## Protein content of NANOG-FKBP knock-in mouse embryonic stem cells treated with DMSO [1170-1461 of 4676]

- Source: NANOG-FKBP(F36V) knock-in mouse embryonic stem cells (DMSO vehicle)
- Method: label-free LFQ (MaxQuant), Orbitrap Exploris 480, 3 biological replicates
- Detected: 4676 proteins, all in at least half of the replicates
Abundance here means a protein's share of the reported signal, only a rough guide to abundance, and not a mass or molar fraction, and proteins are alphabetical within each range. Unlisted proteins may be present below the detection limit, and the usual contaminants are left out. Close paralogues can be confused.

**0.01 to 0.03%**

| Gene name | Name |
| --- | --- |
| Acaa1a | 3-ketoacyl-CoA thiolase A, peroxisomal |
| Acaa2 | 3-ketoacyl-CoA thiolase, mitochondrial |
| Acads | Short-chain specific acyl-CoA dehydrogenase, mitochondrial |
| Adrm1 | Proteasomal ubiquitin receptor ADRM1 |
| Agfg1 | Arf-GAP domain and FG repeat-containing protein 1 |
| Ak1 | Adenylate kinase isoenzyme 1 |
| Akap8 | A-kinase anchor protein 8 |
| Akr1b8 | Aldose reductase-related protein 2 |
| Aldh16a1 | Aldehyde dehydrogenase family 16 member A1 |
| Anxa4 | Annexin A4 |
| Anxa6 | Annexin A6 |
| Ap2a2 | AP-2 complex subunit alpha-2 |
| Arhgap21 | Rho GTPase-activating protein 21 |
| Arid1a | AT-rich interactive domain-containing protein 1A |
| Arl6ip1 | ADP-ribosylation factor-like protein 6-interacting protein 1 |
| Aspscr1 | Tether containing UBX domain for GLUT4 |
| Atg7 | Ubiquitin-like modifier-activating enzyme ATG7 |
| Atp6v1h | V-type proton ATPase subunit H |
| Basp1 | Brain acid soluble protein 1 |
| Bid | BH3-interacting domain death agonist |
| Bud31 | Protein BUD31 homolog |
| C1qbp | Complement component 1 Q subcomponent-binding protein, mitochondrial |
| Capza1 | F-actin-capping protein subunit alpha-1 |
| Cat | Catalase |
| Cbr1 | Carbonyl reductase [NADPH] 1 |
| Ccdc124 | Coiled-coil domain-containing protein 124 |
| Ccnb1 | G2/mitotic-specific cyclin-B1 |
| Cdca5 | Sororin |
| Cdk2 | Cyclin-dependent kinase 2 |
| Cenpv | Centromere protein V |
| Cep55 | Centrosomal protein of 55 kDa |
| Clpp | ATP-dependent Clp protease proteolytic subunit, mitochondrial |
| Cltb | Clathrin light chain B |
| Cmtm7 | CKLF-like MARVEL transmembrane domain-containing protein 7 |
| Cops7a | COP9 signalosome complex subunit 7a |
| Cox6b1 | Cytochrome c oxidase subunit 6B1 |
| Cpne1 | Copine-1 |
| Cpt1a | Carnitine O-palmitoyltransferase 1, liver isoform |
| Creb1 | Cyclic AMP-responsive element-binding protein 1 |
| Crebbp | Histone lysine acetyltransferase CREBBP |
| Ctnnd1 | Catenin delta-1 |
| Ctps1 | CTP synthase 1 |
| Ctsa | Lysosomal protective protein |
| Cul1 | Cullin-1 |
| Cul2 | Cullin-2 |
| Cwc15 | Spliceosome-associated protein CWC15 homolog |
| Dcaf13 | DDB1- and CUL4-associated factor 13 |
| Dcakd | Dephospho-CoA kinase domain-containing protein |
| Dctpp1 | dCTP pyrophosphatase 1 |
| Ddah2 | Putative hydrolase DDAH2 |
| Diaph1 | Protein diaphanous homolog 1 |
| Dis3 | Exosome complex exonuclease RRP44 |
| Dlst | Dihydrolipoyllysine-residue succinyltransferase component of 2-oxoglutarate dehydrogenase complex, mitochondrial |
| Dnajb11 | DnaJ homolog subfamily B member 11 |
| Dnajb6 | DnaJ homolog subfamily B member 6 |
| Dnajc11 | DnaJ homolog subfamily C member 11 |
| Dnajc2 | DnaJ homolog subfamily C member 2 |
| Dnm1l | Dynamin-1-like protein |
| Dnttip2 | Deoxynucleotidyltransferase terminal-interacting protein 2 |
| Dync1i2 | Cytoplasmic dynein 1 intermediate chain 2 |
| Eci1 | Enoyl-CoA delta isomerase 1, mitochondrial |
| Edc4 | Enhancer of mRNA-decapping protein 4 |
| Eif2b5 | Translation initiation factor eIF2B subunit epsilon |
| Eif5 | Eukaryotic translation initiation factor 5 |
| Elp1 | Elongator complex protein 1 |
| Emd | Emerin |
| Emg1 | Ribosomal RNA small subunit methyltransferase NEP1 |
| Eml2 | Echinoderm microtubule-associated protein-like 2 |
| Eml4 | Echinoderm microtubule-associated protein-like 4 |
| Epb41l2 | Band 4.1-like protein 2 |
| Ephx2 | Bifunctional epoxide hydrolase 2 |
| Erlin2 | Erlin-2 |
| Esd | S-formylglutathione hydrolase |
| Esrrb | Steroid hormone receptor ERR2 |
| Exosc10 | Exosome complex component 10 |
| Fam169a | Soluble lamin-associated protein of 75 kDa |
| Fbxo22 | F-box only protein 22 |
| Fermt2 | Fermitin family homolog 2 |
| Fkbp5 | Peptidyl-prolyl cis-trans isomerase FKBP5 |
| G6pdx | Glucose-6-phosphate 1-dehydrogenase X |
| Galk1 | Galactokinase |
| Gfm1 | Elongation factor G, mitochondrial |
| Gga2 | ADP-ribosylation factor-binding protein GGA2 |
| Glod4 | Glyoxalase domain-containing protein 4 |
| Glrx5 | Glutaredoxin-related protein 5, mitochondrial |
| Glyr1 | Cytokine-like nuclear factor N-PAC |
| Gmfb | Glia maturation factor beta |
| Gmppb | Mannose-1-phosphate guanylyltransferase catalytic subunit beta |
| Gnb2 | Guanine nucleotide-binding protein G(I)/G(S)/G(T) subunit beta-2 |
| Gnpda1 | Glucosamine-6-phosphate deaminase 1 |
| Gpd2 | Glycerol-3-phosphate dehydrogenase, mitochondrial |
| Grb2 | Growth factor receptor-bound protein 2 |
| Grwd1 | Glutamate-rich WD repeat-containing protein 1 |
| Gstp1 | Glutathione S-transferase P 1 |
| Gtf2f2 | General transcription factor IIF subunit 2 |
| Gtf2i | General transcription factor II-I |
| Gtf3c1 | General transcription factor 3C polypeptide 1 |
| Hexim1 | Protein HEXIM1 |
| Hmga2 | High mobility group protein HMGI-C |
| Hmgcl | Hydroxymethylglutaryl-CoA lyase, mitochondrial |
| Hnrnpll | Heterogeneous nuclear ribonucleoprotein L-like |
| Hnrnpul2 | Heterogeneous nuclear ribonucleoprotein U-like protein 2 |
| Huwe1 | E3 ubiquitin-protein ligase HUWE1 |
| Idh3g | Isocitrate dehydrogenase [NAD] subunit gamma 1, mitochondrial |
| Igf2bp2 | Insulin-like growth factor 2 mRNA-binding protein 2 |
| Ik | Protein Red |
| Impa1 | Inositol monophosphatase 1 |
| Ipo9 | Importin-9 |
| Irf2bpl | Probable E3 ubiquitin-protein ligase IRF2BPL |
| Itgb1 | Integrin beta-1 |
| Itpa | Inosine triphosphate pyrophosphatase |
| Itsn1 | Intersectin-1 |
| Jup | Junction plakoglobin |
| Kat7 | Histone acetyltransferase KAT7 |
| Katnb1 | Katanin p80 WD40 repeat-containing subunit B1 |
| Kdm1a | Lysine-specific histone demethylase 1A |
| Kgd4 | Alpha-ketoglutarate dehydrogenase component 4 |
| Kif22 | Kinesin-like protein KIF22 |
| Kirrel1 | Kin of IRRE-like protein 1 |
| Kpna3 | Importin subunit alpha-4 |
| Lamc1 | Laminin subunit gamma-1 |
| Larp7 | La-related protein 7 |
| Lin7c | Protein lin-7 homolog C |
| Lrrc47 | Leucine-rich repeat-containing protein 47 |
| Lsm6 | U6 snRNA-associated Sm-like protein LSm6 |
| Ly75 | Lymphocyte antigen 75 |
| M6pr | Cation-dependent mannose-6-phosphate receptor |
| Macroh2a2 | Core histone macro-H2A.2 |
| Mad2l1 | Mitotic spindle assembly checkpoint protein MAD2A |
| Map1b | Microtubule-associated protein 1B |
| Map1s | Microtubule-associated protein 1S |
| Max | Protein max |
| Me2 | NAD-dependent malic enzyme, mitochondrial |
| Med14 | Mediator of RNA polymerase II transcription subunit 14 |
| Mix23 | Protein MIX23 |
| Mocs3 | Adenylyltransferase and sulfurtransferase MOCS3 |
| Mrps30 | Large ribosomal subunit protein mL65 |
| Myl12b/Myl9 | Myosin regulatory light chain 12B |
| Nae1 | NEDD8-activating enzyme E1 regulatory subunit |
| Nampt | Nicotinamide phosphoribosyltransferase |
| Nans | N-acetylneuraminate-9-phosphate synthase |
| Napa | Alpha-soluble NSF attachment protein |
| Ncam1 | Neural cell adhesion molecule 1 |
| Ncapd2 | Condensin complex subunit 1 |
| Ncaph | Condensin complex subunit 2 |
| Nckap1 | Nck-associated protein 1 |
| Ndufa13 | NADH dehydrogenase [ubiquinone] 1 alpha subcomplex subunit 13 |
| Ndufa8 | NADH dehydrogenase [ubiquinone] 1 alpha subcomplex subunit 8 |
| Ndufs2 | NADH dehydrogenase [ubiquinone] iron-sulfur protein 2, mitochondrial |
| Ndufs3 | NADH dehydrogenase [ubiquinone] iron-sulfur protein 3, mitochondrial |
| Ndufs6 | NADH dehydrogenase [ubiquinone] iron-sulfur protein 6, mitochondrial |
| Ndufs7 | NADH dehydrogenase [ubiquinone] iron-sulfur protein 7, mitochondrial |
| Nes | Nestin |
| Nfu1 | NFU1 iron-sulfur cluster scaffold homolog, mitochondrial |
| Ngdn | Neuroguidin |
| Nherf1 | Na(+)/H(+) exchange regulatory cofactor NHE-RF1 |
| Nipbl | Nipped-B-like protein |
| Nmt2 | Glycylpeptide N-tetradecanoyltransferase 2 |
| Nomo1 | BOS complex subunit NOMO1 |
| Nsa2 | Ribosome biogenesis protein NSA2 homolog |
| Nsmce3 | Non-structural maintenance of chromosomes element 3 homolog |
| Nub1 | NEDD8 ultimate buster 1 |
| Nucb1 | Nucleobindin-1 |
| Nup107 | Nuclear pore complex protein Nup107 |
| Nup155 | Nuclear pore complex protein Nup155 |
| Nup50 | Nuclear pore complex protein Nup50 |
| Nup54 | Nuclear pore complex protein Nup54 |
| Oard1 | ADP-ribose glycohydrolase OARD1 |
| Oxsr1 | Serine/threonine-protein kinase OSR1 |
| Pafah1b1 | Platelet-activating factor acetylhydrolase IB subunit beta |
| Pak1ip1 | p21-activated protein kinase-interacting protein 1 |
| Pakap | PALM2-AKAP2 fusion protein |
| Pdcd11 | Protein RRP5 homolog |
| Pdcd6ip | Programmed cell death 6-interacting protein |
| Pdxk | Pyridoxal kinase |
| Pelo | Protein pelota homolog |
| Pelp1 | Proline-, glutamic acid- and leucine-rich protein 1 |
| Pfkm | ATP-dependent 6-phosphofructokinase, muscle type |
| Pin4 | Peptidyl-prolyl cis-trans isomerase NIMA-interacting 4 |
| Pitpnb | Phosphatidylinositol transfer protein beta isoform |
| Plec | Plectin |
| Plrg1 | Pleiotropic regulator 1 |
| Pml | Protein PML |
| Pmpcb | Mitochondrial-processing peptidase subunit beta |
| Polr2a | DNA-directed RNA polymerase II subunit RPB1 |
| Polr2b | DNA-directed RNA polymerase II subunit RPB2 |
| Ppan | Suppressor of SWI4 1 homolog |
| Ppm1b | Protein phosphatase 1B |
| Ppp2r2a | Serine/threonine-protein phosphatase 2A 55 kDa regulatory subunit B alpha isoform |
| Ppp4r3a | Serine/threonine-protein phosphatase 4 regulatory subunit 3A |
| Ppp6c | Serine/threonine-protein phosphatase 6 catalytic subunit |
| Prdx3 | Thioredoxin-dependent peroxide reductase, mitochondrial |
| Prpf31 | U4/U6 small nuclear ribonucleoprotein Prp31 |
| Prpf6 | Pre-mRNA-processing factor 6 |
| Prrc2b | Protein PRRC2B |
| Psme2 | Proteasome activator complex subunit 2 |
| Ptpa | Serine/threonine-protein phosphatase 2A activator |
| Ptpn6 | Tyrosine-protein phosphatase non-receptor type 6 |
| Pum1 | Pumilio homolog 1 |
| Purb | Transcriptional regulator protein Pur-beta |
| Pwp1 | Periodic tryptophan protein 1 homolog |
| Qprt | Nicotinate-nucleotide pyrophosphorylase [carboxylating] |
| Rab18 | Ras-related protein Rab-18 |
| Rab1b | Ras-related protein Rab-1B |
| Rab2a | Ras-related protein Rab-2A |
| Rad21 | Double-strand-break repair protein rad21 homolog |
| Rad23a | UV excision repair protein RAD23 homolog A |
| Rad51 | DNA repair protein RAD51 homolog 1 |
| Ralb | Ras-related protein Ral-B |
| Ranbp3 | Ran-binding protein 3 |
| Rangap1 | Ran GTPase-activating protein 1 |
| Rbfox2/Rbfox1/Rbfox3 | RNA binding protein fox-1 homolog 2 |
| Rbm10 | RNA-binding protein 10 |
| Rbpms | RNA-binding protein with multiple splicing |
| Rdh11 | Retinol dehydrogenase 11 |
| Rfc2 | Replication factor C subunit 2 |
| Rfc3 | Replication factor C subunit 3 |
| Rnaseh2b | Ribonuclease H2 subunit B |
| Rnmt | mRNA cap guanine-N(7) methyltransferase |
| Rpf2 | Ribosome production factor 2 homolog |
| Rpp30 | Ribonuclease P protein subunit p30 |
| Rrbp1 | Ribosome-binding protein 1 |
| Rrp1b | Ribosomal RNA processing protein 1 homolog B |
| Sar1b | Small COPII coat GTPase SAR1B |
| Sart3 | Spliceosome associated factor 3, U4/U6 recycling protein |
| Scamp1 | Secretory carrier-associated membrane protein 1 |
| Sdhc | Succinate dehydrogenase cytochrome b560 subunit, mitochondrial |
| Sec13 | Protein SEC13 homolog |
| Sec23a | Protein transport protein Sec23A |
| Serpinb6 | Serpin B6 |
| Serpinh1 | Serpin H1 |
| Sf3b4 | Splicing factor 3B subunit 4 |
| Sfr1 | Swi5-dependent recombination DNA repair protein 1 homolog |
| Sh3gl1 | Endophilin-A2 |
| Slc12a7 | Solute carrier family 12 member 7 |
| Slc25a11 | Mitochondrial 2-oxoglutarate/malate carrier protein |
| Smarcb1 | SWI/SNF-related matrix-associated actin-dependent regulator of chromatin subfamily B member 1 |
| Smarcd1 | SWI/SNF-related matrix-associated actin-dependent regulator of chromatin subfamily D member 1 |
| Smarce1 | SWI/SNF-related matrix-associated actin-dependent regulator of chromatin subfamily E member 1 |
| Snw1 | SNW domain-containing protein 1 |
| Sorl1 | Sortilin-related receptor |
| Spr | Sepiapterin reductase |
| Srm | Spermidine synthase |
| Suz12 | Polycomb protein Suz12 |
| Syne2 | Nesprin-2 |
| Tbl1x | F-box-like/WD repeat-containing protein TBL1X |
| Tbl3 | Transducin beta-like protein 3 |
| Tial1 | Nucleolysin TIAR |
| Timm13 | Mitochondrial import inner membrane translocase subunit Tim13 |
| Timm50 | Mitochondrial import inner membrane translocase subunit TIM50 |
| Tkfc | Triokinase/FMN cyclase |
| Tmem11 | Transmembrane protein 11, mitochondrial |
| Tmem9 | Proton-transporting V-type ATPase complex assembly regulator TMEM9 |
| Tnpo3 | Transportin-3 |
| Tpd52l2 | Tumor protein D54 |
| Tpp2 | Tripeptidyl-peptidase 2 |
| Trip12 | E3 ubiquitin-protein ligase TRIP12 |
| Trmt61a | tRNA (adenine(58)-N(1))-methyltransferase catalytic subunit TRMT61A |
| Trnt1 | CCA tRNA nucleotidyltransferase 1, mitochondrial |
| Tsr1 | Pre-rRNA-processing protein TSR1 homolog |
| Ttc1 | Tetratricopeptide repeat protein 1 |
| Twf2 | Twinfilin-2 |
| Uap1l1 | UDP-N-acetylhexosamine pyrophosphorylase-like protein 1 |
| Uba3 | NEDD8-activating enzyme E1 catalytic subunit |
| Ube2k | Ubiquitin-conjugating enzyme E2 K |
| Ube2z | Ubiquitin-conjugating enzyme E2 Z |
| Ubl4a | Ubiquitin-like protein 4A |
| Ubl5 | Ubiquitin-like protein 5 |
| Ubqln1 | Ubiquilin-1 |
| Ubqln4 | Ubiquilin-4 |
| Ubxn7 | UBX domain-containing protein 7 |
| Ufc1 | Ubiquitin-fold modifier-conjugating enzyme 1 |
| Uggt1 | UDP-glucose:glycoprotein glucosyltransferase 1 |
| Uhrf1 | E3 ubiquitin-protein ligase UHRF1 |
| Uqcrq | Cytochrome b-c1 complex subunit 8 |
| Usp38 | Ubiquitin carboxyl-terminal hydrolase 38 |
| Usp48 | Ubiquitin carboxyl-terminal hydrolase 48 |
| Utp15 | U3 small nucleolar RNA-associated protein 15 homolog |
| Utp4 | U3 small nucleolar RNA-associated protein 4 homolog |
| Vps4b | Vacuolar protein sorting-associated protein 4B |
| Vta1 | Vacuolar protein sorting-associated protein VTA1 homolog |
| Wapl | Wings apart-like protein homolog |
| Wars1 | Tryptophan--tRNA ligase, cytoplasmic |
| Wdr3 | WD repeat-containing protein 3 |
| Ybx3 | Y-box-binding protein 3 |
| Yme1l1 | ATP-dependent zinc metalloprotease YME1L1 |
| Ythdc1 | YTH domain-containing protein 1 |
| Zc3h15 | Zinc finger CCCH domain-containing protein 15 |
| Zc3h18 | Zinc finger CCCH domain-containing protein 18 |
| Zfr | Zinc finger RNA-binding protein |
| Zmat2 | Zinc finger matrin-type protein 2 |
| Znf638 | Zinc finger protein 638 |